## Bacillus subtilis yoaB, Putative transporter YoaB

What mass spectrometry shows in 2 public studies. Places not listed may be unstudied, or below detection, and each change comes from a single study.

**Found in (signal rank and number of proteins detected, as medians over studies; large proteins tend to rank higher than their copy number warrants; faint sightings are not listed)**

  cultured cells  rank 860 of 1600 (1 study)
  pellicle biofilm  rank 1700 of 2500 (1 study)

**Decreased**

  75 g/L surfactin (10 min) vs untreated [Bacillus subtilis strain 168 (KM0) cells grown in mineral salt medium]: 1.8-fold (n=3)
  20 h vs 8 h of biofilm growth [pellicle biofilm of Bacillus subtilis NCIB 3610]: 4.2-fold (n=3)
  32 h vs 8 h of biofilm growth [pellicle biofilm of Bacillus subtilis NCIB 3610]: 14-fold (n=3)